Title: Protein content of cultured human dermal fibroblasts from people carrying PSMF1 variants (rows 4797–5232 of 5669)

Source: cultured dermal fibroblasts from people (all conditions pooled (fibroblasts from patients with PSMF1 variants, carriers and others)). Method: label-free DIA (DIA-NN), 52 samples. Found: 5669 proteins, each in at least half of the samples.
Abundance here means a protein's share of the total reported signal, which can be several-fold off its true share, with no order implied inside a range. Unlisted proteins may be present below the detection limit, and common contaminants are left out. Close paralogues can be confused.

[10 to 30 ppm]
ABHD6; ACTN3; ADAMTS9; AGRN; AMPD3; ANAPC10; ANKRD13D; ANKS3; AP4M1; APLP2; ARK2N; ARRB1; ASAP2; ATP13A3; ATP7A; ATP8B2; ATXN3; B3GAT3; B4GALT7; BBS1; BBS7; BRI3; C1GALT1C1; C3orf38; C8orf82.
CAMLG; CAMSAP2; CBLB; CCDC9; CD58; CDH6; CES2; CGGBP1; CHAMP1; CHCHD6; CLEC2B; CNOT11; CNOT4; COX7A2L; CPSF1; CUTC; DAGLB; DCAF6; DCLK1; DDX31; DIDO1; DIMT1; DLC1; DNAJB14; DNAJC25.
DSE; EIF4E3; ERG28; EXOSC1; EXOSC9; EXTL2; FAM177A1; FAM180A; FERRY3; GEMIN4; GLMN; GLS2; GNB1L; GPR108; GPR176; GTF2B; HAT1; HDHD5; HIF1AN; HLCS; HPS5; IFT140; IGSF10; IGSF8; IL6ST.
INTS11; INTS14; IRF2BP2; IRS1; ITSN2; KATNB1; KCTD16; KEAP1; KIAA0930; KIF1B; KIT; KLHL42; KYAT1; LARP1B/LARP1; LARP4; MACROD2; MAP2K5; MCM4; METTL3; MNAT1; MORF4L2/MORF4L1; MRPL32; MRPL53; MRPS10; MSH6.
MSMO1; MXRA7; MYO9A; NARS2; NCBP3; NDUFAF3; NFYC; NLE1; NOC4L; NOP9; NUDT1; NUDT16L1; NUP35; OAS3; OSCP1; P4HTM; PAFAH2; PBX1; PEX3; PHC2/PHC3; PIGG; PIK3CD; PIKFYVE; POLR1A; POLR2G.
POLR2H; POM121C; POP4; PPAT; PQBP1; PRELP; PUM2; RAB3IL1; RAB7B; RALGAPA1; RBM12B; RBM27; REEP4; RFK; RFLNB; RNF170; RNF20; RNF40; RPRD2; RPS4Y2; RUNX1; SCD5; SDR39U1; SELENOO; SERPINB7.
SFT2D2; SLC30A6; SLC66A2; SLFN11; SMAD3; SMARCE1; SPAG7; SPATA20; STAG1; STAMBPL1; STARD10; SUFU; TAB2; TANC2; TANGO6; TANK; TIMM21; TJP2; TM7SF2; TMEM131; TMEM237; TNRC6B; TRIM13; TSC22D2; TSC22D4.
TSPYL5; TTC13; UBAP1; UNC93B1; UTP15; UTP18; UTP6; UXT; WASF3; WDR20; WDR46; WDSUB1; YPEL5; YTHDF1; ZCCHC24; ZDHHC5; ZFTRAF1; ZNF622; ZNFX1.

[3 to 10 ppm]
AAMP; AASS; ABCB10; ABCC10; ABTB2; ADD2; ADGRL2; AFDN; AHR; AKAP8L; AMPH; ANAPC4; ANKLE2; AP4B1; AP4E1; APOD; ARHGEF40.
ARL6IP4; ARSK; ASAP3; ASH2L; ATG101; ATXN1; AXL; BAHCC1; BBS9; BCAR3; BET1; BLTP3B; BRD4; BTAF1; C1GALT1; C2orf76; CASKIN2.
CCDC138; CDC40; CDR2L; CEBPZ; CEP41; CEP97; CHLSN; CHN1; CLIC2; CNNM3; CNOT7; CNST; COL4A2; CPS1; CRTC1; CRTC2; CSF1.
CTU2; CWC15; CWF19L1; DCP1A; DCUN1D5; DHX57; DNAJC21; DPF2; DYM; DYNC2H1; EFNB2; ELP6; ENOSF1; EPHB2; EXOSC6; EXOSC8; EXT1.
FBLN7; FBXO9; FBXW2; FCSK; FGFR1; FIBIN; FLAD1; FMNL2; FRY; FRYL; GAS2L1; GCC1; GLIPR1; GMPR; GOLGA1; GPAT4; GPR180.
GSDMA; GTF3C4; GXYLT1; HDAC3; HDAC8; HEATR3; HMGN5; HPD; IFT122; IFT88; IPO8; IQSEC2; IRAK1; IREB2; IRF9; ISG20; ITPR1.
ITPR2; KCTD5; KLHL9; KRIT1; KSR1; LIMD1; LPCAT4; LPIN1; LRCH1; LRRC32; LSM3; LTV1; LXN; LYSMD1; MAEA; MAOB; MAP3K3/MAP3K2.
MAP3K4; MCCC1; MCM5; MCMBP; MED20; MED23; MMAA; MOCS3; MOV10; MRPL2; MRPS30; MRRF; N4BP1; NACC1; NCOR2; NEK3; NFKBIA.
NOL10; NPM3; NT5C3B; OSBPL6; P3H2; PAK1IP1; PAK4; PANK2; PANX1; PCDHGC3; PDGFRL; PDK2; PHAX; PHF2; PHIP; PIH1D1; PLA2G4A.
POMGNT1; PPAN; PPP1R3D; PPP4R2; PRKAR2B; PRMT3; PUS7; R3HCC1; RAB28; RAB6B; RABGAP1L; RAF1; RASAL2; RBM15; RBPJ; RCOR3/RCOR1; RFC2.
RGPD3/RGPD4; RHOBTB3; RIN1; RIOX1; RNASET2; RPIA; RSF1; SARS2; SCAF11; SDAD1; SDC3; SELENON; SESN2; SETDB1; SFN; SH2B1; SIRT5.
SLC10A3; SLC11A2; SLC35B1; SLC41A3; SLC4A10/SLC4A7; SMAD2; SMG1; SMURF2; SNX21; SP1; SPAST; SPATS2; SPOCK1; SRD5A2; SREK1; SRPX2; STEAP1.
STK11; STX10; SURF6; SYMPK; TBC1D4; TECPR2; TGFBR1; THBS4; THOC7; THSD4; THTPA; TIMMDC1; TLE3; TM2D1; TM2D3; TMEM65; TMOD1.
TNFRSF10B; TPCN1; TPST1; TRMT6; TRPT1; TSEN34; TSPAN18; TTC21B; TTC38; TTC4; TUBGCP6; TULP3; UPP1; VRK1; WARS2; WDR19; WDR75.
WIZ; XIAP; YRDC; YTHDC1.